OSBPL1A oxysterol binding protein-like 1A, Equus caballus [ENSECAP00000022899]

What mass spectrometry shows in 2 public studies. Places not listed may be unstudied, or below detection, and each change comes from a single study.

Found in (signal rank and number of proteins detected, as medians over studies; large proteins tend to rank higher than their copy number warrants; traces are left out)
- left atrium | #2100 of 3800 (2 studies, 1700 to 2500)
- left ventricle | #2200 of 3600 (2 studies, 1500 to 2900)
- right atrium | #2300 of 3900 (2 studies, 1800 to 2800)
- right ventricle | #2700 of 4600 (1 study)